**Tc00.1047053506861.30, 40S ribosomal protein L14, putative, Trypanosoma cruzi**

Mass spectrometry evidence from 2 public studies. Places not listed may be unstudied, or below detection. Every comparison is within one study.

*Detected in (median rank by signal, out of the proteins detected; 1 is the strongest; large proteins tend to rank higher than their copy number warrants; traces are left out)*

  epimastigotes | no. 66 of 7500 (1 study)
  amastigotes | no. 100 of 4700 (1 study)
  cultured cells | no. 120 of 1900 (1 study)
  trypomastigotes | no. 200 of 3400 (1 study)
  cultured cells | no. 200 of 1900 (1 study)